# PET117 Protein PET117, mitochondrial, Saccharomyces cerevisiae [Q02771]

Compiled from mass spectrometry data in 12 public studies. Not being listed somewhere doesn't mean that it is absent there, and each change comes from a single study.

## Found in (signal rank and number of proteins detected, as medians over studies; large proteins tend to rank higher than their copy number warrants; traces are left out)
  cultured cells | #2000 of 3600 (9 studies, middle half 1200 to 2500)

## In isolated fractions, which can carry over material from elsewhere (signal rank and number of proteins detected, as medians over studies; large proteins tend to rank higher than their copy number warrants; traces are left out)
  cultured cells, mitochondria | #820 of 4100 (1 study)

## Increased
  rpn4 deletion vs wild type, both untreated — wild-type Saccharomyces cerevisiae cells grown in SCD medium — 1.7-fold (n=4)

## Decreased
  2 h recovery vs YPE growth, wild type — Saccharomyces cerevisiae cells — 1.6-fold (n=3)

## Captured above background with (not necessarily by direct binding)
  intermembrane space APEX vs no APEX, wild type — streptavidin pull-downs of biotinylated proteins from isolated mitochondria of Saccharomyces cerevisiae — quantified only in WT IMS-APEX (n=4)